## KDM5B Lysine-specific demethylase 5B, Homo sapiens

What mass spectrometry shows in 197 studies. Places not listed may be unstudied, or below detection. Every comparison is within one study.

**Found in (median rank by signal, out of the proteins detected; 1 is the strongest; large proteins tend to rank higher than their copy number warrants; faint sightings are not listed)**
iPSC-derived neural cells	rank 1100 of 8300 (1 study)
iPSC-derived neuronal cells	rank 1700 of 7600 (1 study)
D283 Med cells	rank 2100 of 9600 (1 study)
prostate cancer cells	rank 1000 of 2000 (1 study)
KYSE-270 cells	rank 2300 of 8300 (1 study)
pluripotent stem cells	rank 1900 of 5600 (1 study)
JJN-3 cells	rank 2400 of 8400 (1 study)
TEX cells	rank 2200 of 6800 (1 study)
embryoid bodies	rank 2400 of 7200 (1 study)
MCF7 cells	rank 2300 of 6600 (13 studies, middle half 2100 to 3500)
THP-1 macrophages (Homo sapiens with Vaccinia virus)	rank 2500 of 7200 (1 study)
NCI-H929 cells	rank 2800 of 8500 (1 study)
embryonic stem cells	rank 2800 of 8000 (4 studies, 2200 to 3600)
urothelial cells (Homo sapiens with BK polyomavirus)	rank 2700 of 7500 (1 study)
urothelial cells	rank 2700 of 7500 (1 study)
MD55A3 cells	rank 2800 of 7700 (1 study)
NLF cells	rank 1900 of 3600 (1 study)
NBL-S cells	rank 2000 of 3900 (1 study)
BT-20 cells	rank 3000 of 8100 (1 study)
KBM-7 cells	rank 3000 of 7500 (1 study)
trophectoderm-like cells	rank 3300 of 8600 (1 study)
THP-1 cells	rank 2400 of 4400 (3 studies, 2000 to 4200)
K029A cells	rank 3000 of 6300 (1 study)
Mast97 cells	rank 3600 of 8700 (1 study)
iPSC-derived cardiomyocytes	rank 3600 of 8800 (2 studies, 3100 to 4200)
MCF7 and T47D cells	rank 3400 of 7400 (1 study)
N/TERT-1 keratinocytes	rank 3200 of 6900 (1 study)
MAST109 cells	rank 3700 of 8700 (1 study)
HL-60 cells	rank 3000 of 5600 (2 studies)
renal proximal tubular epithelial cells	rank 3500 of 7500 (1 study)
K562 cells	rank 3500 of 7300 (9 studies, middle half 3100 to 4300)
KCNR cells	rank 3800 of 8700 (1 study)
iPSC-derived retinal pigment epithelium	rank 3600 of 7600 (1 study)
AML cells	rank 3200 of 6000 (1 study)
induced pluripotent stem cells	rank 3600 of 7800 (10 studies, middle half 2900 to 4400)
HFFF-TERT fibroblasts (Homo sapiens with human cytomegalovirus)	rank 3100 of 5800 (1 study)
renal proximal tubular epithelial cells (Homo sapiens with BK polyomavirus)	rank 3600 of 7500 (1 study)
MEL202 R625G-DEG cells	rank 3800 of 7900 (1 study)
OCI-AML2 cells	rank 3300 of 6100 (1 study)
iPSC-derived neurons	rank 4000 of 8200 (2 studies, 2700 to 5200)
neural progenitor cells	rank 3700 of 7300 (3 studies, 3700 to 4000)
KG-1 cells	rank 3400 of 6000 (1 study)
lymphoma cell lines	rank 4200 of 9100 (1 study)
BT-549 cells	rank 3700 of 7200 (2 studies, 3200 to 4300)
SK-N-BE(2) cells	rank 3400 of 6000 (1 study)
COR-L24 cells	rank 4100 of 8500 (1 study)
Flp-In T-REx 293 cells	rank 4100 of 8300 (1 study)
iPS cells	rank 3800 of 7100 (2 studies, 2100 to 5500)
naive pluripotent stem cells	rank 3000 of 4300 (1 study)
T-ALL cells	rank 3900 of 7500 (1 study)
cerebral organoids	rank 3800 of 6800 (5 studies, 770 to 4500)
A375 cells	rank 3700 of 6400 (4 studies, 2700 to 4900)
kidney tubular epithelial cells	rank 4400 of 9200 (1 study)
NB4 cells	rank 3500 of 6000 (1 study)
SH-SY5Y cells	rank 4300 of 8700 (7 studies, 670 to 6300)
UT-7 cells	rank 3500 of 5900 (1 study)
HFFF-TERT fibroblasts (Homo sapiens with Human betaherpesvirus 5)	rank 3600 of 6200 (1 study)
Merkel cell carcinoma xenograft tumor (Homo sapiens with Mus musculus)	rank 4800 of 11000 (1 study)
MDA-MB-468 cells	rank 4300 of 8800 (2 studies, 3800 to 4900)
Kasumi-1 cells	rank 3400 of 5200 (2 studies, 3000 to 3700)
RC-K8 cells	rank 4100 of 7800 (1 study)
HepG2 cells	rank 4200 of 8200 (1 study)
iPSC-derived cardioids	rank 3200 of 4600 (1 study)
22Rv1 cells	rank 3700 of 6100 (2 studies, 3000 to 4300)
SET-2 cells	rank 3600 of 5900 (1 study)
T47D cells	rank 3800 of 6400 (2 studies, 3700 to 3800)
NALM-6 cells	rank 4300 of 8100 (1 study)
KG-1a cells	rank 3700 of 6000 (1 study)
proximal tubular epithelial cells	rank 3800 of 6400 (1 study)
iPSC-derived dopaminergic neurons	rank 4500 of 8800 (1 study)
DAOY cells	rank 4000 of 7000 (1 study)
ME-1 cells	rank 3700 of 5800 (1 study)
LP-1 cells	rank 4400 of 8100 (1 study)
neurons	rank 3700 of 5800 (1 study)
MM1 cells	rank 3800 of 5900 (1 study)
hESC-derived organoids	rank 4200 of 7200 (1 study)
double-positive cells	rank 3700 of 5800 (1 study)
U2OS cells	rank 4300 of 7300 (2 studies, 3100 to 5400)
LM2 cells	rank 4300 of 7400 (1 study)
U937 cells	rank 3800 of 5800 (2 studies, 3000 to 4700)
lentoid bodies	rank 4700 of 8700 (1 study)
cultured breast cell line	rank 4300 of 6900 (1 study)
OCI-AML5 cells	rank 3900 of 5900 (1 study)
iPSC-derived cardiac cells	rank 4200 of 6800 (1 study)
PC-3 cells	rank 4500 of 7700 (2 studies, 3600 to 5400)
A673 cells	rank 4100 of 6300 (1 study)
HEL92.1.7 cells	rank 4000 of 5800 (1 study)
IMR-90 cells	rank 4800 of 8500 (1 study)
NCI-H660 cells	rank 5100 of 9500 (1 study)
cancer cell lines	rank 4500 of 7300 (1 study)
HT-1080 cells	rank 4900 of 8500 (2 studies, 4300 to 5500)
CD4+ T cells	rank 4700 of 7700 (1 study)
LNCaP cells	rank 5000 of 8800 (1 study)
CD34+ hematopoietic stem/progenitor cells	rank 4500 of 7000 (1 study)
Huh7 cells	rank 4500 of 6900 (1 study)
iPSC-derived midbrain progenitor cells	rank 4400 of 6700 (1 study)
colon organoids	rank 4700 of 7500 (1 study)
HAP1 cells	rank 4800 of 7800 (4 studies, 3300 to 6200)
medulloblastoma	rank 4900 of 8200 (1 study)
induced neurons	rank 4800 of 7600 (3 studies, 1900 to 4900)
HEK293 Flp-In cells	rank 5000 of 8400 (1 study)
VCaP cells	rank 4600 of 7100 (1 study)
medulloblastoma tumor	rank 5000 of 8300 (1 study)
MOLM-13 cells	rank 4500 of 6600 (2 studies, 2700 to 6300)
prostate cancer organoids	rank 4700 of 7100 (1 study)
neural stem cells	rank 5100 of 8400 (2 studies, 3900 to 6300)
Flp-In 293 cells	rank 4900 of 7700 (1 study)
organotypic epidermis	rank 4600 of 6700 (1 study)
NB1 cells	rank 5100 of 8300 (2 studies, 4200 to 6100)
foreskin fibroblasts	rank 4800 of 7200 (1 study)
Huh7 cells (Homo sapiens with MERS coronavirus)	rank 4700 of 6900 (1 study)
HT-29 cells	rank 4700 of 6800 (1 study)
HUVEC	rank 5300 of 8500 (1 study)
T-REx-293 cells	rank 5400 of 8900 (1 study)
A2780 cells	rank 5100 of 7300 (1 study)
HEK293T cells	rank 5500 of 8500 (6 studies, 3000 to 6700)
HEK293 cells	rank 5600 of 8700 (5 studies, 3200 to 6600)
HCT116 cells	rank 5700 of 9000 (3 studies, 4300 to 6900)
lung endothelial cells	rank 5500 of 8500 (1 study)
MDA-MB-231 cells	rank 5400 of 8200 (2 studies, 4700 to 6100)
brain endothelial cells	rank 5600 of 8500 (1 study)
aortic endothelial cells	rank 5600 of 8600 (1 study)
cardiac endothelial cells	rank 5600 of 8400 (1 study)
blood outgrowth endothelial cells	rank 5600 of 8300 (1 study)
kidney endothelial cells	rank 5800 of 8500 (1 study)
PANC-1 cells	rank 5800 of 8500 (2 studies, 5700 to 5900)
liver endothelial cells	rank 5900 of 8400 (1 study)
LS180 cells	rank 6800 of 11000 (1 study)
PSN1 cells	rank 6200 of 8900 (1 study)
SK-MEL-28 cells	rank 7100 of 11000 (1 study)

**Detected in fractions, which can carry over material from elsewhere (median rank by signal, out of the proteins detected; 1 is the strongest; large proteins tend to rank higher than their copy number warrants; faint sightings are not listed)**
AMO-1 cells, cell surface	rank 490 of 3400 (1 study)
U2OS cells, mitochondrial membranes	rank 690 of 3600 (1 study)
MCF-12F cells, mitochondria	rank 600 of 2100 (1 study)
RPE1 cells, chromatin	rank 950 of 4600 (1 study)
HEK293 cells, chromatin	rank 960 of 4500 (1 study)

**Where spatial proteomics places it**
nucleus, including speckles	HCC827 cells, MCF7 cells, NCI-H322 cells, U251 cells
nucleus	NCI-H1568 cells, NCI-H1975 cells, NCI-H2009 cells, HEK293 cells

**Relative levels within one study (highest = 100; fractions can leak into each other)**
biliary tract cancer cell lines 100, breast cancer cell lines 61, soft tissue cancer cell lines 61, bone cancer cell lines 56, down to pleura cancer cell lines 31
HCC1187 cells 100, MCF7 cells 81, LCC2 cells 69, BT-549 cells 53, down to HCC1937 cells 44
MCF7 cells 100, MDA-MB-157 cells 74, T47D cells 65, HCC1419 cells 62, down to HCC1143 cells 35
HCC1599 cells 100, SUM185PE cells 86, HCC2157 cells 77, MDA-MB-453 cells 66, down to MDA-MB-231 cells 44
embryoid bodies 100, induced pluripotent stem cells 80, foreskin fibroblasts 34
induced pluripotent stem cells 100, HT-29 cells 33, RKO cells 17
embryoid bodies 100, embryonic stem cells 88, foreskin fibroblasts 57
embryonic stem cells 100, embryoid bodies 82, foreskin fibroblasts 55
COG-LL-402h cells 100, 697 cells 100, REH cells 99, RCH-ACV cells 96, down to TANOUE cells 17
KYSE-270 cells 100, COR-L24 cells 36, SU.86.86 cells 9, TT cells 5
induced pluripotent stem cells 100, iPSC-derived endothelial cells 14, HUVEC 12
fractions of neural stem cells: nucleus 100, whole 16, cytosol 7

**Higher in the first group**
human A375 melanoma cells | gemcitabine plus JNK-IN-8 vs gemcitabine alone | 1.7× (n=3)
adrenal gland tissue from children | adrenocortical tumour vs normal adrenal tissue | 1.6× (n=32)
primary B cells isolated from human peripheral blood and cultured | EBV infection (2 days) vs uninfected | 1.5× (n=3)
primary B cells isolated from human peripheral blood and cultured | EBV infection (4 days) vs uninfected | 1.6× (n=3)
primary B cells isolated from human peripheral blood and cultured | EBV infection (7 days) vs uninfected | 2× (n=3)
primary B cells isolated from human peripheral blood and cultured | EBV infection (14 days) vs uninfected | 2× (n=3)
human HEK293T cells | MLN4924 (2 µM, 24 h) vs DMSO | 1.9× (n=3)
human HEK293T cells | chronic heat stress 39 °C for 1 day vs 37 °C, wild type | 2.6× (n=3)
human HEK293T cells | chronic heat stress 39 °C for 4 days vs 37 °C, wild type | 1.8× (n=3)
human HEK293T cells | chronic heat stress 39 °C for 1 day vs 37 °C, Hsp90α knockout | 1.7× (n=3)
human HEK293T cells | chronic heat stress 39 °C for 1 day vs 37 °C, Hsp90β knockout | 1.7× (n=3)
human HEK293T cells | FOXRED1 knockout vs wild type | 2× (n=3)
human HepG2 cells | DFX (iron chelator) treatment vs untreated | 2.3× (n=3)
human HFFF-TERT fibroblasts | MG132 (from 2 h after infection) vs no MG132, in vaccinia virus infection at 12 h | 2.5× (n=3)
human HT-1080 fibrosarcoma cells | elesclomol with CuCl2 vs vehicle (DMSO) | 1.4× (n=3)
human IMR90 lung fibroblasts | 8 uM Bortezomib (4 h) vs untreated, proliferative cells | 1.8× (n=4)
human IMR90 lung fibroblasts | 8 uM Bortezomib (4 h) vs untreated, senescent cells | 1.7× (n=4)
human induced pluripotent stem cells 201B7 vs human dermal fibroblasts HDF1388 in culture | iPSC 201B7 vs parental dermal fibroblasts | 3.2× (n=3)
human KOLF2.1J iPSCs differentiated into neurons in culture | day 3 of neuronal differentiation vs undifferentiated iPSCs | 1.7× (n=5)
human KOLF2.1J iPSCs differentiated into neurons in culture | day 7 of neuronal differentiation vs undifferentiated iPSCs | 1.7× (n=5)
human NGN3-inducible iPSC-derived neurons (NGN3m line) differentiated in culture | day 5 vs day 3 of doxycycline-induced NGN3 differentiation | 2.4× (n=3)
human Ff-I01 iPSCs differentiated into hepatocyte-like cells in 2D culture | day 4 of differentiation vs day 0 iPSCs | 1.7× (n=2)
human Ff-I01 iPSCs differentiated into hepatocyte-like cells in 2D culture | day 7 of differentiation vs day 0 iPSCs | 1.6× (n=3)
human Ff-I01 iPSCs differentiated into hepatocyte-like cells in 2D culture | day 9 of differentiation vs day 0 iPSCs | 1.8× (n=3)
human K029A melanoma cells | pitavastatin (24 h) vs DMSO, in BRAF-inhibitor resistant cells | 1.5× (n=3)
human K562 cells with SNORD127 gene inactivated | PMA vs untreated, in SNORD127-inactivated cells | 1.9× (n=3)
human K562 cells with SNORD91A gene inactivated | PMA vs untreated, in SNORD91A-inactivated cells | 1.5× (n=4)
human LUHMES cells differentiated towards neurons in culture | day 15 of differentiation vs day 0, wild type | 11× (n=3)
early-stage non-small cell lung cancer tumours | large cell neuroendocrine carcinoma vs adenocarcinoma | 1.6× (n=10)
human high-grade serous ovarian cancer cells | MEK inhibitor (72 h) vs DMSO | 3.1× (n=3)
human ReNcell neural stem cells differentiated into neurons | day 3 vs day 0 of neuronal induction, 2D culture | 1.4× (n=2)
human ReNcell neural stem cells differentiated into neurons | day 18 vs day 0 of neuronal induction, 3D culture | 1.4× (n=2)
human SH-SY5Y neuroblastoma cells | differentiated vs undifferentiated, wild type | 2× (n=3)
human SH-SY5Y neuroblastoma cells | FT671 vs DMSO, undifferentiated | quantified only in Undiff FT671 (n=3)
human SK-N-BE2 neuroblastoma cells | VZV infection (48 h) vs uninfected | 1.5× (n=12)
human SW1222 colorectal cancer cells | hypoxia vs normoxia, both at pH 7.4 | 3.9× (n=3)
human SW1222 colorectal cancer cells | hypoxia vs normoxia, both at pH 6.4 | 4× (n=3)

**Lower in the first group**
human A375 melanoma cells | gemcitabine (20 nM, 24 h) vs untreated | 1.8× (n=3)
BRAF-inhibitor-resistant human A375R melanoma cells selected with PLX4032 | CR-1-31-B (10 nM, 36 h) vs DMSO | 1.6× (n=4)
human A549-ACE2 cells | SARS-CoV-2 infection (24 h) vs uninfected | 2× (n=2)
human A673 Ewing sarcoma cells | 3D culture vs 2D adherent culture, control shGFP cells | 1.5× (n=3)
cultured human brain endothelial cells | interferon gamma vs untreated | 1.7× (n=3)
human clear cell renal cell carcinoma (ccRCC) cell line cells | STBD1 siRNA knockdown vs control siRNA | 2.4× (n=3)
cultured human cells (FamB set) | Torin plus CK2 inhibitor vs Torin alone | 1.5× (n=4)
human HEK293 cells | BI03058451 (1 µM, 24 h) vs DMSO | 1.9× (n=3)
human HEK293 cells | cycloheximide (100 µg/ml, 24 h) vs DMSO | 1.9× (n=3)
human HEK293 cells | CC-885 (1 µM, 24 h) vs DMSO | 1.6× (n=3)
induced hepatocytes differentiated from human iPSCs in culture vs human induced pluripotent stem cells | induced hepatocytes vs iPSCs, both control | 1.8× (n=5)
H9 human embryonic stem cells differentiating into induced neurons by NGN2 induction | day 2 vs day 0 of neuronal differentiation | 1.4× (n=2)
human iPSC-derived endothelial cells vs human induced pluripotent stem cells | iPSC-derived endothelial cells (day 21) vs undifferentiated iPSCs | 7.1× (n=3)
human NGN3-inducible iPSC-derived neurons (NGN3m line) differentiated in culture | day 3 vs day 0 of doxycycline-induced NGN3 differentiation | 1.7× (n=3)
human iPSC-derived (KOLF2.1J) neurons differentiated for 21 days | H1N1 (MOI 5, 5 days) vs mock infection | 1.7× (n=3)
human iPSC-derived (KOLF2.1J) neurons differentiated for 21 days | HSV-1 (MOI 0.1, 5 days) vs mock infection | 1.8× (n=3)
human iPSC-derived (KOLF2.1J) neurons differentiated for 21 days | HSV-1 (MOI 1, 5 days) vs mock infection | 1.7× (n=3)
human K029A melanoma cells | pitavastatin plus GGPP vs pitavastatin alone, in BRAF-inhibitor resistant cells | 1.4× (n=3)
human LNCaP prostate cancer cells vs human RWPE-1 benign prostate epithelial cells | LNCaP prostate cancer cells vs benign RWPE-1 cells, both in MEM | 2.1× (n=3)
human LNCaP cells | compound T (48 h) vs DMSO | 2.9× (n=3)
human MCF7 breast cancer cells | long-term estrogen-deprived (LTED) vs parental, both serum-starved and unstimulated | 1.7× (n=3)
human MCF7 breast cancer cells | tamoxifen-resistant (TAMR) vs parental, both serum-starved and unstimulated | 1.8× (n=3)
human PaTu-8988T pancreatic cancer cells | 5 uM brequinar (24 h) vs DMSO | 1.3× (n=3)
human PC3 cells | compound T (48 h) vs DMSO | 2.4× (n=3)
human SK-N-BE2 neuroblastoma cells | VZV infection (30 h) vs uninfected | 2.2× (n=4)
human SW620 colorectal adenocarcinoma cells vs human SW480 colorectal adenocarcinoma cells | SW620 vs SW480 cells | 2.5× (n=3)
PMA-differentiated human THP-1 macrophages | heat-inactivated MVA (12 h) vs mock-infected (12 h) | 1.5× (n=2)

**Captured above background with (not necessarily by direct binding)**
streptavidin pull-downs of biotinylated proteins from human cells with doxycycline-inducible TurboID fusions | RAF1 catalytic domain-TurboID vs GFP-TurboID, both amino acid starved for 30 min | quantified only in CAT AA starved (n=3)
StcE E447D mucin pull-downs from human K562 leukemia cell lysate vs human K562 leukemia cell lysate | StcE E447D pull-down vs unenriched lysate | 10× (n=3)
human NCI-H69 small cell lung cancer cells | EZH2 ProtA-TurboID vs IgG control, after DMSO | 2.2× (n=3)
streptavidin pull-downs of biotinylated proteins from human RKO cells expressing TurboID-TRIM52 vs streptavidin pull-downs of biotinylated proteins from human RKO cells expressing TurboID-EGFP | TurboID-TRIM52 pull-down vs TurboID-EGFP pull-down, both with epoxomicin | 31× (n=3)
Ni-NTA pull-downs of RNF4-TULIP2 constructs from human U2OS cells | RNF4-TULIP2 pull-down vs RNF4-TULIP2-ΔGG pull-down | quantified only in RNF4-TULIP2 (n=2)
immunoprecipitates from human U2OS cells | anti-SUMO2/3 IP vs control IgG IP, in wild-type cells | quantified only in WT SUMO2/3 IP (n=3)
immunoprecipitates from human U2OS cells | anti-SUMO2/3 IP vs control IgG IP, in SENP3 knockout cells | quantified only in KO SUMO2/3 IP (n=3)
streptavidin pull-downs after antibody-targeted ProtA-Turbo biotinylation in human U937 cells | H3K9me3-targeted ProtA-Turbo vs IgG-targeted control | 9.9× (n=3)
RIME chromatin pull-downs from human VCaP cells | SUMO2/3 pull-down vs IgG control pull-down, vehicle-treated | quantified only in SUMO DMSO vehicle (n=3)

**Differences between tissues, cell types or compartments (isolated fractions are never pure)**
Homo sapiens CD4+ T cells | nucleus vs cytosol, resting cells | 7.7× higher (n=3)
Homo sapiens | fibroblasts vs iPSCs | 2.4× lower (n=3)
Homo sapiens | foreskin fibroblasts vs H9 embryonic stem cells | 1.5× lower (n=3)
Homo sapiens | foreskin fibroblasts vs HS980 embryonic stem cells | 1.8× lower (n=3)
Homo sapiens | HT-29 cells vs iPSCs | 3× lower (n=3)
Homo sapiens | HUVECs vs iPSCs | 8.2× lower (n=3)
human neural stem cells | nucleus vs whole cell input | 5× higher (n=4)
human neural stem cells | nucleus vs cytosol | 15× higher (n=4)
Homo sapiens | RKO cells vs iPSCs | 5.9× lower (n=3)

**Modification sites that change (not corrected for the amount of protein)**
S1383 phosphorylation (Q9UGL1): human NCI-H358 lung cancer cells | MRTX1257 (24 h) vs DMSO | 1.4× higher (n=4)
S1383 phosphorylation (Q9UGL1): human PANC-1 pancreatic carcinoma cells | vvDD-IL2 vaccinia virus infection vs mock | 1.4× lower (n=4)
S1383 phosphorylation (Q9UGL1): human pluripotent stem cells differentiating into cerebral organoids | 8 days vs 0 min of differentiation | 1.6× higher (n=4)
S1384 phosphorylation (Q9UGL1): human PANC-1 pancreatic carcinoma cells | vvDD-IL2 vaccinia virus infection vs mock | 1.4× lower (n=4)
S1384 phosphorylation (Q9UGL1): human pluripotent stem cells differentiating into cerebral organoids | 8 days vs 0 min of differentiation | 1.4× higher (n=4)
S1389 and/or S1390 phosphorylation (Q9UGL1): human PANC-1 pancreatic carcinoma cells | vvDD-IL2 vaccinia virus infection vs mock | 1.4× lower (n=4)
S986 phosphorylation (Q9UGL1): human OVCAR5 ovarian cancer cells | cisplatin for 24 h vs untreated, V5-CT45 cells | 2.3× lower (n=4)